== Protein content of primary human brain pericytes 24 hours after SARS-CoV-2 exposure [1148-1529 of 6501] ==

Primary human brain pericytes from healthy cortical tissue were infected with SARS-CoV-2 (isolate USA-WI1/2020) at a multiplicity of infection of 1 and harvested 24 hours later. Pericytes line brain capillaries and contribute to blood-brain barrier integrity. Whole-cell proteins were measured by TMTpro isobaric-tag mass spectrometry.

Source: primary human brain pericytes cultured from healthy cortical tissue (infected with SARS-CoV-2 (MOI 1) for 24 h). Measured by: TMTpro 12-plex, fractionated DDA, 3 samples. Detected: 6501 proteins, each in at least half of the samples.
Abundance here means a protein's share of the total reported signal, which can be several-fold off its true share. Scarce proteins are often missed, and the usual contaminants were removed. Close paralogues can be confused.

ECPAS (Proteasome adapter and scaffold protein ECM29) [Q5VYK3]: 0.018%; RPL26 (Large ribosomal subunit protein uL24) [P61254]: 0.018%; SNCA (Alpha-synuclein) [P37840]: 0.018%; SGTA (Small glutamine-rich tetratricopeptide repeat-containing protein alpha) [O43765]: 0.018%; TOP2B (DNA topoisomerase 2-beta) [Q02880]: 0.018%; COPE (Coatomer subunit epsilon) [O14579]: 0.018%; GSN (Gelsolin) [P06396]: 0.018%; PMPCA (Mitochondrial-processing peptidase subunit alpha) [Q10713]: 0.018%; BUB3 (Mitotic checkpoint protein BUB3) [O43684]: 0.018%; CIRBP (Cold-inducible RNA-binding protein) [Q14011]: 0.018%; IVD (Isovaleryl-CoA dehydrogenase, mitochondrial) [P26440]: 0.018%; SRRM1 (Serine/arginine repetitive matrix protein 1) [Q8IYB3]: 0.018%.
DNM2 (Dynamin-2) [P50570]: 0.018%; FERMT2 (Fermitin family homolog 2) [Q96AC1]: 0.018%; SH3BGRL (Adapter SH3BGRL) [O75368]: 0.018%; CADM3 (Cell adhesion molecule 3) [Q8N126]: 0.018%; PPID (Peptidyl-prolyl cis-trans isomerase D) [Q08752]: 0.018%; CMPK1 (UMP-CMP kinase) [P30085]: 0.018%; RBM39 (RNA-binding protein 39) [Q14498]: 0.018%; NCEH1 (Neutral cholesterol ester hydrolase 1) [Q6PIU2]: 0.018%; PDCD5 (Programmed cell death protein 5) [O14737]: 0.018%; SQOR (Sulfide:quinone oxidoreductase, mitochondrial) [Q9Y6N5]: 0.018%; H1-0 (Histone H1.0) [P07305]: 0.018%; PGLS (6-phosphogluconolactonase) [O95336]: 0.018%.
RNPS1 (RNA-binding protein with serine-rich domain 1) [Q15287]: 0.018%; SMARCC2 (SWI/SNF complex subunit SMARCC2) [Q8TAQ2]: 0.018%; CD36 (Platelet glycoprotein 4) [P16671]: 0.018%; ITGB5 (Integrin beta-5) [P18084]: 0.018%; DHRS4 (Dehydrogenase/reductase SDR family member 4) [Q9BTZ2]: 0.018%; SEPTIN8 (Septin-8) [Q92599]: 0.018%; VPS35 (Vacuolar protein sorting-associated protein 35) [Q96QK1]: 0.018%; CTSZ (Cathepsin Z) [Q9UBR2]: 0.018%; C1QBP (Complement component 1 Q subcomponent-binding protein, mitochondrial) [Q07021]: 0.018%; ROCK1 (Rho-associated protein kinase 1) [Q13464]: 0.018%; AIFM1 (Apoptosis-inducing factor 1, mitochondrial) [O95831]: 0.018%; LYAR (Cell growth-regulating nucleolar protein) [Q9NX58]: 0.018%.
SLC25A12 (Electrogenic aspartate/glutamate antiporter SLC25A12, mitochondrial) [O75746]: 0.018%; AKR1B10 (Aldo-keto reductase family 1 member B10) [O60218]: 0.018%; PEPD (Xaa-Pro dipeptidase) [P12955]: 0.018%; HMGN1 (Non-histone chromosomal protein HMG-14) [P05114]: 0.018%; SUGT1 (Protein SGT1 homolog) [Q9Y2Z0]: 0.018%; ARFGAP3 (ADP-ribosylation factor GTPase-activating protein 3) [Q9NP61]: 0.018%; COPS2 (COP9 signalosome complex subunit 2) [P61201]: 0.018%; ANP32E (Acidic leucine-rich nuclear phosphoprotein 32 family member E) [Q9BTT0]: 0.018%; ARFIP1 (Arfaptin-1) [P53367]: 0.018%; TES (Testin) [Q9UGI8]: 0.018%; UBA2 (SUMO-activating enzyme subunit 2) [Q9UBT2]: 0.018%; PSMB8 (Proteasome subunit beta type-8) [P28062]: 0.018%.
SCRIB (Protein scribble homolog) [Q14160]: 0.018%; PPFIBP1 (Liprin-beta-1) [Q86W92]: 0.018%; PSMD5 (26S proteasome non-ATPase regulatory subunit 5) [Q16401]: 0.018%; ATP13A1 (Endoplasmic reticulum transmembrane helix translocase) [Q9HD20]: 0.018%; EIF3L (Eukaryotic translation initiation factor 3 subunit L) [Q9Y262]: 0.018%; PCNP (PEST proteolytic signal-containing nuclear protein) [Q8WW12]: 0.018%; NUP214 (Nuclear pore complex protein Nup214) [P35658]: 0.018%; ERLIN1 (Erlin-1) [O75477]: 0.017%; GRPEL1 (GrpE protein homolog 1, mitochondrial) [Q9HAV7]: 0.017%; VASP (Vasodilator-stimulated phosphoprotein) [P50552]: 0.017%; CBX1 (Chromobox protein homolog 1) [P83916]: 0.017%; ERGIC3 (Endoplasmic reticulum-Golgi intermediate compartment protein 3) [Q9Y282]: 0.017%.
SEC63 (Translocation protein SEC63 homolog) [Q9UGP8]: 0.017%; EIF3H (Eukaryotic translation initiation factor 3 subunit H) [O15372]: 0.017%; CSRP1 (Cysteine and glycine-rich protein 1) [P21291]: 0.017%; RPL22L1 (Ribosomal protein eL22-like) [Q6P5R6]: 0.017%; TSN (Translin) [Q15631]: 0.017%; NSDHL (Sterol-4-alpha-carboxylate 3-dehydrogenase, decarboxylating) [Q15738]: 0.017%; PTPN11 (Tyrosine-protein phosphatase non-receptor type 11) [Q06124]: 0.017%; BAG3 (BAG family molecular chaperone regulator 3) [O95817]: 0.017%; SLC3A2 (Amino acid transporter heavy chain SLC3A2) [P08195]: 0.017%; TTC1 (Tetratricopeptide repeat protein 1) [Q99614]: 0.017%; M6PR (Cation-dependent mannose-6-phosphate receptor) [P20645]: 0.017%; PRKCA (Protein kinase C alpha type) [P17252]: 0.017%.
SNX12 (Sorting nexin-12) [Q9UMY4]: 0.017%; PHPT1 (14 kDa phosphohistidine phosphatase) [Q9NRX4]: 0.017%; CZIB (CXXC motif containing zinc binding protein) [Q9NWV4]: 0.017%; BLMH (Bleomycin hydrolase) [Q13867]: 0.017%; ACOX1 (Peroxisomal acyl-coenzyme A oxidase 1) [Q15067]: 0.017%; SMARCA5 (SWI/SNF-related matrix-associated actin-dependent regulator of chromatin subfamily A member 5) [O60264]: 0.017%; SFXN3 (Sideroflexin-3) [Q9BWM7]: 0.017%; GFM1 (Elongation factor G, mitochondrial) [Q96RP9]: 0.017%; SNU13 (NHP2-like protein 1) [P55769]: 0.017%; MRPL17 (Large ribosomal subunit protein bL17m) [Q9NRX2]: 0.017%; MTCH2 (Mitochondrial carrier homolog 2) [Q9Y6C9]: 0.017%; CTNNB1 (Catenin beta-1) [P35222]: 0.017%.
RAB10 (Ras-related protein Rab-10) [P61026]: 0.017%; ARPC4 (Actin-related protein 2/3 complex subunit 4) [P59998]: 0.017%; STAU1 (Double-stranded RNA-binding protein Staufen homolog 1) [O95793]: 0.017%; CHERP (Calcium homeostasis endoplasmic reticulum protein) [Q8IWX8]: 0.017%; RAB3GAP2 (Rab3 GTPase-activating protein non-catalytic subunit) [Q9H2M9]: 0.017%; G3BP2 (Ras GTPase-activating protein-binding protein 2) [Q9UN86]: 0.017%; DDX23 (Probable ATP-dependent RNA helicase DDX23) [Q9BUQ8]: 0.017%; PDXK (Pyridoxal kinase) [O00764]: 0.017%; TGM2 (Protein-glutamine gamma-glutamyltransferase 2) [P21980]: 0.017%; SLIRP (SRA stem-loop-interacting RNA-binding protein, mitochondrial) [Q9GZT3]: 0.017%; COMT (Catechol O-methyltransferase) [P21964]: 0.017%; MLEC (Malectin) [Q14165]: 0.017%.
HPCAL1 (Hippocalcin-like protein 1) [P37235]: 0.017%; AKR7A2 (Aflatoxin B1 aldehyde reductase member 2) [O43488]: 0.017%; CDV3 (Protein CDV3 homolog) [Q9UKY7]: 0.017%; ESD (S-formylglutathione hydrolase) [P10768]: 0.017%; STX4 (Syntaxin-4) [Q12846]: 0.017%; REXO2 (Oligoribonuclease, mitochondrial) [Q9Y3B8]: 0.017%; ATG3 (Ubiquitin-like-conjugating enzyme ATG3) [Q9NT62]: 0.017%; ATP2B4 (Plasma membrane calcium-transporting ATPase 4) [P23634]: 0.017%; FDX1 (Adrenodoxin, mitochondrial) [P10109]: 0.017%; COL18A1 (Collagen alpha-1(XVIII) chain) [P39060]: 0.017%; MRPL40 (Large ribosomal subunit protein mL40) [Q9NQ50]: 0.017%; NUDT5 (ADP-sugar pyrophosphatase) [Q9UKK9]: 0.017%.
MFAP1 (Microfibrillar-associated protein 1) [P55081]: 0.017%; CNBP (CCHC-type zinc finger nucleic acid binding protein) [P62633]: 0.017%; NUDT9 (ADP-ribose pyrophosphatase, mitochondrial) [Q9BW91]: 0.017%; ETF1 (Eukaryotic peptide chain release factor subunit 1) [P62495]: 0.017%; DDX39B (Spliceosome RNA helicase DDX39B) [Q13838]: 0.016%; HMGN4 (High mobility group nucleosome-binding domain-containing protein 4) [O00479]: 0.016%; PCM1 (Pericentriolar material 1 protein) [Q15154]: 0.016%; CAMK2D (Calcium/calmodulin-dependent protein kinase type II subunit delta) [Q13557]: 0.016%; RAB3GAP1 (Rab3 GTPase-activating protein catalytic subunit) [Q15042]: 0.016%; UBE2I (SUMO-conjugating enzyme UBC9) [P63279]: 0.016%; CLTB (Clathrin light chain B) [P09497]: 0.016%; TAPBP (Tapasin) [O15533]: 0.016%.
NDUFS6 (NADH dehydrogenase [ubiquinone] iron-sulfur protein 6, mitochondrial) [O75380]: 0.016%; CD151 (CD151 antigen) [P48509]: 0.016%; TRIP10 (Cdc42-interacting protein 4) [Q15642]: 0.016%; PSMB4 (Proteasome subunit beta type-4) [P28070]: 0.016%; ESYT2 (Extended synaptotagmin-2) [A0FGR8]: 0.016%; LSS (Lanosterol synthase) [P48449]: 0.016%; IPO7 (Importin-7) [O95373]: 0.016%; LEMD2 (LEM domain-containing protein 2) [Q8NC56]: 0.016%; SRSF11 (Serine/arginine-rich splicing factor 11) [Q05519]: 0.016%; QKI (KH domain-containing RNA-binding protein QKI) [Q96PU8]: 0.016%; MIF (Macrophage migration inhibitory factor) [P14174]: 0.016%; GLRX5 (Glutaredoxin-related protein 5, mitochondrial) [Q86SX6]: 0.016%.
ACADVL (Very long-chain specific acyl-CoA dehydrogenase, mitochondrial) [P49748]: 0.016%; TMED2 (Transmembrane emp24 domain-containing protein 2) [Q15363]: 0.016%; RBM3 (RNA-binding protein 3) [P98179]: 0.016%; PHLDB1 (Pleckstrin homology-like domain family B member 1) [Q86UU1]: 0.016%; PXN (Paxillin) [P49023]: 0.016%; NIT2 (Omega-amidase NIT2) [Q9NQR4]: 0.016%; WBP11 (WW domain-binding protein 11) [Q9Y2W2]: 0.016%; UBFD1 (Ubiquitin domain-containing protein UBFD1) [O14562]: 0.016%; GNAI2 (Guanine nucleotide-binding protein G(i) subunit alpha-2) [P04899]: 0.016%; TNPO1 (Transportin-1) [Q92973]: 0.016%; TWF2 (Twinfilin-2) [Q6IBS0]: 0.016%; GYG1 (Glycogenin-1) [P46976]: 0.016%.
NEDD8 (Ubiquitin-like protein NEDD8) [Q15843]: 0.016%; EHD1 (EH domain-containing protein 1) [Q9H4M9]: 0.016%; SMC2 (Structural maintenance of chromosomes protein 2) [O95347]: 0.016%; AGRN (Agrin) [O00468]: 0.016%; NDUFA7 (NADH dehydrogenase [ubiquinone] 1 alpha subcomplex subunit 7) [O95182]: 0.016%; PSAT1 (Phosphoserine aminotransferase) [Q9Y617]: 0.016%; ABHD14B (Putative protein-lysine deacylase ABHD14B) [Q96IU4]: 0.016%; SMC4 (Structural maintenance of chromosomes protein 4) [Q9NTJ3]: 0.016%; SNRPB2 (U2 small nuclear ribonucleoprotein B'') [P08579]: 0.016%; AGFG1 (Arf-GAP domain and FG repeat-containing protein 1) [P52594]: 0.016%; EIF3J (Eukaryotic translation initiation factor 3 subunit J) [O75822]: 0.016%; CD2AP (CD2-associated protein) [Q9Y5K6]: 0.016%.
XPNPEP1 (Xaa-Pro aminopeptidase 1) [Q9NQW7]: 0.016%; MRPS22 (Small ribosomal subunit protein mS22) [P82650]: 0.016%; CDC42BPB (Serine/threonine-protein kinase MRCK beta) [Q9Y5S2]: 0.016%; CHMP2A (Charged multivesicular body protein 2a) [O43633]: 0.016%; GUSB (Beta-glucuronidase) [P08236]: 0.016%; SYNJ2BP (Synaptojanin-2-binding protein) [P57105]: 0.016%; FKBP2 (Peptidyl-prolyl cis-trans isomerase FKBP2) [P26885]: 0.016%; GATD3B (Glutamine amidotransferase-like class 1 domain-containing protein 3B, mitochondrial) [A0A0B4J2D5]: 0.016%; ARPC1A (Actin-related protein 2/3 complex subunit 1A) [Q92747]: 0.016%; PMPCB (Mitochondrial-processing peptidase subunit beta) [O75439]: 0.016%; FXR1 (RNA-binding protein FXR1) [P51114]: 0.016%; MT-CO2 (Cytochrome c oxidase subunit 2) [P00403]: 0.016%.
PICALM (Phosphatidylinositol-binding clathrin assembly protein) [Q13492]: 0.016%; SNX5 (Sorting nexin-5) [Q9Y5X3]: 0.016%; PSMD8 (26S proteasome non-ATPase regulatory subunit 8) [P48556]: 0.016%; TBL2 (Transducin beta-like protein 2) [Q9Y4P3]: 0.015%; FARSA (Phenylalanine--tRNA ligase alpha subunit) [Q9Y285]: 0.015%; ZMAT2 (Zinc finger matrin-type protein 2) [Q96NC0]: 0.015%; RSU1 (Ras suppressor protein 1) [Q15404]: 0.015%; DDX24 (ATP-dependent RNA helicase DDX24) [Q9GZR7]: 0.015%; GSTM3 (Glutathione S-transferase Mu 3) [P21266]: 0.015%; SRPRB (Signal recognition particle receptor subunit beta) [Q9Y5M8]: 0.015%; PDCD11 (Protein RRP5 homolog) [Q14690]: 0.015%; STUB1 (E3 ubiquitin-protein ligase CHIP) [Q9UNE7]: 0.015%.
HIBADH (3-hydroxyisobutyrate dehydrogenase, mitochondrial) [P31937]: 0.015%; FDPS (Farnesyl pyrophosphate synthase) [P14324]: 0.015%; RBM12 (RNA-binding protein 12) [Q9NTZ6]: 0.015%; NACA (Nascent polypeptide-associated complex subunit alpha) [Q13765]: 0.015%; RUFY1 (RUN and FYVE domain-containing protein 1) [Q96T51]: 0.015%; CACNA2D1 (Voltage-dependent calcium channel subunit alpha-2/delta-1) [P54289]: 0.015%; COL12A1 (Collagen alpha-1(XII) chain) [Q99715]: 0.015%; ARL3 (ADP-ribosylation factor-like protein 3) [P36405]: 0.015%; MYBBP1A (Myb-binding protein 1A) [Q9BQG0]: 0.015%; NT5C3A (Cytosolic 5'-nucleotidase 3A) [Q9H0P0]: 0.015%; PDCD4 (Programmed cell death protein 4) [Q53EL6]: 0.015%; SRPRA (Signal recognition particle receptor subunit alpha) [P08240]: 0.015%.
BTF3L4 (Transcription factor BTF3 homolog 4) [Q96K17]: 0.015%; GLOD4 (Glyoxalase domain-containing protein 4) [Q9HC38]: 0.015%; FAHD1 (Oxaloacetate tautomerase FAHD1, mitochondrial) [Q6P587]: 0.015%; CCAR1 (Cell division cycle and apoptosis regulator protein 1) [Q8IX12]: 0.015%; MTPN (Myotrophin) [P58546]: 0.015%; NUCB1 (Nucleobindin-1) [Q02818]: 0.015%; GLS (Glutaminase kidney isoform, mitochondrial) [O94925]: 0.015%; ADSS2 (Adenylosuccinate synthetase isozyme 2) [P30520]: 0.015%; CWC15 (Spliceosome-associated protein CWC15 homolog) [Q9P013]: 0.015%; RCC2 (Protein RCC2) [Q9P258]: 0.015%; GEMIN5 (Gem-associated protein 5) [Q8TEQ6]: 0.015%; CMBL (Carboxymethylenebutenolidase homolog) [Q96DG6]: 0.015%.
PARVA (Alpha-parvin) [Q9NVD7]: 0.015%; LACTB (Serine beta-lactamase-like protein LACTB, mitochondrial) [P83111]: 0.015%; MPRIP (Myosin phosphatase Rho-interacting protein) [Q6WCQ1]: 0.015%; TMF1 (TATA element modulatory factor) [P82094]: 0.015%; RMDN1 (Regulator of microtubule dynamics protein 1) [Q96DB5]: 0.015%; ACSL5 (Long-chain-fatty-acid--CoA ligase 5) [Q9ULC5]: 0.015%; ABCF1 (ATP-binding cassette sub-family F member 1) [Q8NE71]: 0.015%; ERLIN2 (Erlin-2) [O94905]: 0.015%; ADK (Adenosine kinase) [P55263]: 0.015%; ACBD3 (Golgi resident protein GCP60) [Q9H3P7]: 0.015%; SAMD9 (Sterile alpha motif domain-containing protein 9) [Q5K651]: 0.015%; ITGB4 (Integrin beta-4) [P16144]: 0.015%.
BAG2 (BAG family molecular chaperone regulator 2) [O95816]: 0.015%; SKIC3 (Superkiller complex protein 3) [Q6PGP7]: 0.015%; PDCD6 (Programmed cell death protein 6) [O75340]: 0.015%; PALLD (Palladin) [Q8WX93]: 0.015%; GRB2 (Growth factor receptor-bound protein 2) [P62993]: 0.015%; PPIG (Peptidyl-prolyl cis-trans isomerase G) [Q13427]: 0.015%; FTSJ3 (pre-rRNA 2'-O-ribose RNA methyltransferase FTSJ3) [Q8IY81]: 0.015%; SPAG9 (C-Jun-amino-terminal kinase-interacting protein 4) [O60271]: 0.015%; PLPBP (Pyridoxal phosphate homeostasis protein) [O94903]: 0.015%; SEPTIN11 (Septin-11) [Q9NVA2]: 0.015%; DNAJA2 (DnaJ homolog subfamily A member 2) [O60884]: 0.015%; DCXR (L-xylulose reductase) [Q7Z4W1]: 0.015%.
EML4 (Echinoderm microtubule-associated protein-like 4) [Q9HC35]: 0.015%; PGM3 (Phosphoacetylglucosamine mutase) [O95394]: 0.015%; AP3D1 (AP-3 complex subunit delta-1) [O14617]: 0.015%; NDUFB10 (NADH dehydrogenase [ubiquinone] 1 beta subcomplex subunit 10) [O96000]: 0.015%; ACACA (Acetyl-CoA carboxylase 1) [Q13085]: 0.014%; HMGB3 (High mobility group protein B3) [O15347]: 0.014%; GMFB (Glia maturation factor beta) [P60983]: 0.014%; FAM98B (Protein FAM98B) [Q52LJ0]: 0.014%; ARPC5L (Actin-related protein 2/3 complex subunit 5-like protein) [Q9BPX5]: 0.014%; TMEM109 (Voltage-gated monoatomic cation channel TMEM109) [Q9BVC6]: 0.014%; HM13 (Signal peptide peptidase) [Q8TCT9]: 0.014%; GSPT1 (Eukaryotic peptide chain release factor GTP-binding subunit ERF3A) [P15170]: 0.014%.
ATOX1 (Copper transport protein ATOX1) [O00244]: 0.014%; SCFD1 (Sec1 family domain-containing protein 1) [Q8WVM8]: 0.014%; MPHOSPH10 (U3 small nucleolar ribonucleoprotein protein MPP10) [O00566]: 0.014%; PLAA (Phospholipase A-2-activating protein) [Q9Y263]: 0.014%; BASP1 (Brain acid soluble protein 1) [P80723]: 0.014%; VTA1 (Vacuolar protein sorting-associated protein VTA1 homolog) [Q9NP79]: 0.014%; AMPD2 (AMP deaminase 2) [Q01433]: 0.014%; NDUFB9 (NADH dehydrogenase [ubiquinone] 1 beta subcomplex subunit 9) [Q9Y6M9]: 0.014%; RFC4 (Replication factor C subunit 4) [P35249]: 0.014%; TRMT10C (tRNA methyltransferase 10 homolog C) [Q7L0Y3]: 0.014%; EIF3F (Eukaryotic translation initiation factor 3 subunit F) [O00303]: 0.014%; UQCC2 (Ubiquinol-cytochrome c reductase complex assembly factor 2) [Q9BRT2]: 0.014%.
FKBP15 (FK506-binding protein 15) [Q5T1M5]: 0.014%; KANK2 (KN motif and ankyrin repeat domain-containing protein 2) [Q63ZY3]: 0.014%; TBCB (Tubulin-folding cofactor B) [Q99426]: 0.014%; PCYOX1 (Prenylcysteine oxidase 1) [Q9UHG3]: 0.014%; KYAT3 (Kynurenine--oxoglutarate transaminase 3) [Q6YP21]: 0.014%; ABCD3 (ATP-binding cassette sub-family D member 3) [P28288]: 0.014%; NDRG1 (Protein NDRG1) [Q92597]: 0.014%; NDUFB6 (NADH dehydrogenase [ubiquinone] 1 beta subcomplex subunit 6) [O95139]: 0.014%; ITGA2 (Integrin alpha-2) [P17301]: 0.014%; PDLIM7 (PDZ and LIM domain protein 7) [Q9NR12]: 0.014%; MIA2 (Melanoma inhibitory activity protein 2) [Q96PC5]: 0.014%; NCKAP1 (Nck-associated protein 1) [Q9Y2A7]: 0.014%.
TRNT1 (CCA tRNA nucleotidyltransferase 1, mitochondrial) [Q96Q11]: 0.014%; TM9SF2 (Transmembrane 9 superfamily member 2) [Q99805]: 0.014%; COX7A2L (Cytochrome c oxidase subunit 7A2-like, mitochondrial) [O14548]: 0.014%; ECI1 (Enoyl-CoA delta isomerase 1, mitochondrial) [P42126]: 0.014%; CLPX (ATP-dependent clpX-like chaperone, mitochondrial) [O76031]: 0.014%; MRPL43 (Large ribosomal subunit protein mL43) [Q8N983]: 0.014%; MAP2 (Microtubule-associated protein 2) [P11137]: 0.014%; ILVBL (2-hydroxyacyl-CoA lyase 2) [A1L0T0]: 0.014%; PRRC2A (Protein PRRC2A) [P48634]: 0.014%; IPO9 (Importin-9) [Q96P70]: 0.014%; ATP1B1 (Sodium/potassium-transporting ATPase subunit beta-1) [P05026]: 0.014%; UQCRQ (Cytochrome b-c1 complex subunit 8) [O14949]: 0.014%.
DLG1 (Disks large homolog 1) [Q12959]: 0.014%; PRKAR2A (cAMP-dependent protein kinase type II-alpha regulatory subunit) [P13861]: 0.014%; SMS (Spermine synthase) [P52788]: 0.014%; PFDN2 (Prefoldin subunit 2) [Q9UHV9]: 0.014%; PTCD3 (Small ribosomal subunit protein mS39) [Q96EY7]: 0.014%; ITSN1 (Intersectin-1) [Q15811]: 0.014%; RCN2 (Reticulocalbin-2) [Q14257]: 0.014%; DNAJC13 (DnaJ homolog subfamily C member 13) [O75165]: 0.014%; MRPL28 (Large ribosomal subunit protein bL28m) [Q13084]: 0.014%; DAZAP1 (DAZ-associated protein 1) [Q96EP5]: 0.014%; NDUFS8 (NADH dehydrogenase [ubiquinone] iron-sulfur protein 8, mitochondrial) [O00217]: 0.014%; SMCHD1 (Structural maintenance of chromosomes flexible hinge domain-containing protein 1) [A6NHR9]: 0.014%.
POLR2B (DNA-directed RNA polymerase II subunit RPB2) [P30876]: 0.014%; SERPINB1 (Leukocyte elastase inhibitor) [P30740]: 0.014%; SLC25A13 (Electrogenic aspartate/glutamate antiporter SLC25A13, mitochondrial) [Q9UJS0]: 0.014%; MSH2 (DNA mismatch repair protein Msh2) [P43246]: 0.014%; GLIPR2 (Golgi-associated plant pathogenesis-related protein 1) [Q9H4G4]: 0.014%; MAGED2 (Melanoma-associated antigen D2) [Q9UNF1]: 0.014%; TBL1XR1 (F-box-like/WD repeat-containing protein TBL1XR1) [Q9BZK7]: 0.014%; PES1 (Pescadillo homolog) [O00541]: 0.014%; AIMP2 (Aminoacyl tRNA synthase complex-interacting multifunctional protein 2) [Q13155]: 0.014%; AASS (Alpha-aminoadipic semialdehyde synthase, mitochondrial) [Q9UDR5]: 0.014%; DBT (Lipoamide acyltransferase component of branched-chain alpha-keto acid dehydrogenase complex, mitochondrial) [P11182]: 0.014%; RHOG (Rho-related GTP-binding protein RhoG) [P84095]: 0.014%.
NEK9 (Serine/threonine-protein kinase Nek9) [Q8TD19]: 0.014%; STAT2 (Signal transducer and activator of transcription 2) [P52630]: 0.014%; DARS2 (Aspartate--tRNA ligase, mitochondrial) [Q6PI48]: 0.014%; FECH (Ferrochelatase, mitochondrial) [P22830]: 0.014%; PCCA (Propionyl-CoA carboxylase alpha chain, mitochondrial) [P05165]: 0.014%; PEF1 (Peflin) [Q9UBV8]: 0.014%; NDUFV2 (NADH dehydrogenase [ubiquinone] flavoprotein 2, mitochondrial) [P19404]: 0.014%; UBE2V1 (Ubiquitin-conjugating enzyme E2 variant 1) [Q13404]: 0.013%; APLP2 (Amyloid beta precursor like protein 2) [Q06481]: 0.013%; GCLM (Glutamate--cysteine ligase regulatory subunit) [P48507]: 0.013%; BLVRB (Flavin reductase (NADPH)) [P30043]: 0.013%; NSUN2 (RNA cytosine C(5)-methyltransferase NSUN2) [Q08J23]: 0.013%.
GOLGA5 (Golgin subfamily A member 5) [Q8TBA6]: 0.013%; GOT1 (Aspartate aminotransferase, cytoplasmic) [P17174]: 0.013%; POFUT1 (GDP-fucose protein O-fucosyltransferase 1) [Q9H488]: 0.013%; PAIP1 (Polyadenylate-binding protein-interacting protein 1) [Q9H074]: 0.013%; BCL2L13 (Bcl-2-like protein 13) [Q9BXK5]: 0.013%; RPS15 (Small ribosomal subunit protein uS19) [P62841]: 0.013%; PFN2 (Profilin-2) [P35080]: 0.013%; RPS29 (Small ribosomal subunit protein uS14) [P62273]: 0.013%; GOPC (Golgi-associated PDZ and coiled-coil motif-containing protein) [Q9HD26]: 0.013%; EIF2A (Eukaryotic translation initiation factor 2A) [Q9BY44]: 0.013%; ZC3H18 (Zinc finger CCCH domain-containing protein 18) [Q86VM9]: 0.013%; SERPINE1 (Plasminogen activator inhibitor 1) [P05121]: 0.013%.
EGFR (Epidermal growth factor receptor) [P00533]: 0.013%; PSMB9 (Proteasome subunit beta type-9) [P28065]: 0.013%; RRM1 (Ribonucleoside-diphosphate reductase large subunit) [P23921]: 0.013%; CYB5R1 (NADH-cytochrome b5 reductase 1) [Q9UHQ9]: 0.013%; NDUFAF4 (NADH dehydrogenase [ubiquinone] 1 alpha subcomplex assembly factor 4) [Q9P032]: 0.013%; MRPL15 (Large ribosomal subunit protein uL15m) [Q9P015]: 0.013%; FIP1L1 (Pre-mRNA 3'-end-processing factor FIP1) [Q6UN15]: 0.013%; WNK1 (Serine/threonine-protein kinase WNK1) [Q9H4A3]: 0.013%; NECTIN2 (Nectin-2) [Q92692]: 0.013%; SDF2 (Stromal cell-derived factor 2) [Q99470]: 0.013%; SEC16A (Protein transport protein Sec16A) [O15027]: 0.013%; AHSA1 (Activator of 90 kDa heat shock protein ATPase homolog 1) [O95433]: 0.013%.
PRMT5 (Protein arginine N-methyltransferase 5) [O14744]: 0.013%; NDUFA10 (NADH dehydrogenase [ubiquinone] 1 alpha subcomplex subunit 10, mitochondrial) [O95299]: 0.013%; MAP7D1 (MAP7 domain-containing protein 1) [Q3KQU3]: 0.013%; CPSF7 (Cleavage and polyadenylation specificity factor subunit 7) [Q8N684]: 0.013%; DDRGK1 (DDRGK domain-containing protein 1) [Q96HY6]: 0.013%; RRP12 (RRP12-like protein) [Q5JTH9]: 0.013%; NME3 (Nucleoside diphosphate kinase 3) [Q13232]: 0.013%; COL7A1 (Collagen alpha-1(VII) chain) [Q02388]: 0.013%; FKBP8 (Peptidyl-prolyl cis-trans isomerase FKBP8) [Q14318]: 0.013%; NUP50 (Nuclear pore complex protein Nup50) [Q9UKX7]: 0.013%; GGH (Gamma-glutamyl hydrolase) [Q92820]: 0.013%; NUTF2 (Nuclear transport factor 2) [P61970]: 0.013%.
SRSF9 (Serine/arginine-rich splicing factor 9) [Q13242]: 0.013%; SYNE3 (Nesprin-3) [Q6ZMZ3]: 0.013%; CAV2 (Caveolin-2) [P51636]: 0.013%; ROCK2 (Rho-associated protein kinase 2) [O75116]: 0.013%; FAP (Prolyl endopeptidase FAP) [Q12884]: 0.013%; LMO7 (LIM domain only protein 7) [Q8WWI1]: 0.013%; LAMB3 (Laminin subunit beta-3) [Q13751]: 0.013%; EIF3D (Eukaryotic translation initiation factor 3 subunit D) [O15371]: 0.013%; TTLL12 (Tubulin--tyrosine ligase-like protein 12) [Q14166]: 0.013%; SEC62 (Translocation protein SEC62) [Q99442]: 0.013%; CPT2 (Carnitine O-palmitoyltransferase 2, mitochondrial) [P23786]: 0.013%; MPST (3-mercaptopyruvate sulfurtransferase) [P25325]: 0.013%.
PTPN1 (Tyrosine-protein phosphatase non-receptor type 1) [P18031]: 0.013%; CPT1A (Carnitine O-palmitoyltransferase 1, liver isoform) [P50416]: 0.013%; GOLIM4 (Golgi integral membrane protein 4) [O00461]: 0.013%; MAPK1 (Mitogen-activated protein kinase 1) [P28482]: 0.013%; GRSF1 (G-rich sequence factor 1) [Q12849]: 0.013%; RPL37A (Large ribosomal subunit protein eL43) [P61513]: 0.013%; NOP16 (Nucleolar protein 16) [Q9Y3C1]: 0.013%; TPP1 (Tripeptidyl-peptidase 1) [O14773]: 0.013%; ADD1 (Alpha-adducin) [P35611]: 0.013%; DNAJC9 (DnaJ homolog subfamily C member 9) [Q8WXX5]: 0.013%; ZNF638 (Zinc finger protein 638) [Q14966]: 0.013%; DDX42 (ATP-dependent RNA helicase DDX42) [Q86XP3]: 0.013%.
PFAS (Phosphoribosylformylglycinamidine synthase) [O15067]: 0.013%; TACC1 (Transforming acidic coiled-coil-containing protein 1) [O75410]: 0.013%; UBE2K (Ubiquitin-conjugating enzyme E2 K) [P61086]: 0.013%; ENG (Endoglin) [P17813]: 0.013%; GM2A (Ganglioside GM2 activator) [P17900]: 0.013%; LIMS1 (LIM and senescent cell antigen-like-containing domain protein 1) [P48059]: 0.013%; EPS15 (Epidermal growth factor receptor substrate 15) [P42566]: 0.013%; DHX30 (ATP-dependent RNA helicase DHX30) [Q7L2E3]: 0.013%; PSMD9 (26S proteasome non-ATPase regulatory subunit 9) [O00233]: 0.013%; PBDC1 (Protein PBDC1) [Q9BVG4]: 0.013%.